## PUS10, tRNA pseudouridine(55) synthase in Gallus gallus

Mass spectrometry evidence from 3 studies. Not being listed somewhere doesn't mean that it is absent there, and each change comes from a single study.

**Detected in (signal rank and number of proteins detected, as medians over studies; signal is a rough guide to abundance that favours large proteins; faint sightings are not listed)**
* chondrogenic micromass culture | rank 3600 of 5900 (1 study)
* midbrain | rank 3900 of 5800 (1 study)
* DT40 cells | rank 4100 of 6100 (1 study)